**ccr-4 – poly(A)-specific ribonuclease, Caenorhabditis elegans**

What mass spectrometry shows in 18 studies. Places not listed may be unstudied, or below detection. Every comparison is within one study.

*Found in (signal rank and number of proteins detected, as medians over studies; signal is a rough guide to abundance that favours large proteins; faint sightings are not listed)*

embryo — rank 620 of 1900 (1 study)
young adult — rank 1400 of 5200 (2 studies, 810 to 2000)
whole organism — rank 1900 of 4100 (6 studies, 1500 to 2400)
dauer larva — rank 2000 of 3100 (1 study)
whole animal — rank 2600 of 5000 (3 studies, 2600 to 2700)
larva — rank 2200 of 3300 (1 study)
whole body — rank 3200 of 5100 (4 studies, 3000 to 3400)

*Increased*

200 µg/mL silica nanoparticles vs water mock control, in whole 4-day-old adult Caenorhabditis elegans EG1285 unc-47p::GFP GABAergic reporter worms: 1.5-fold (n=6)

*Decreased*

added Hsp17 vs no added chaperone, in soluble fraction of lysate from non-synchronized hsp-17 deletion Caenorhabditis elegans heated at 37 °C: 1.6-fold (n=4)

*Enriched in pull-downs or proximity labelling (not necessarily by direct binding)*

Sip1 pull-down vs pre-immune serum control, at 20 °C, in antiserum co-immunoprecipitations from lysate of mixed-stage Caenorhabditis elegans worms: 2-fold (n=3)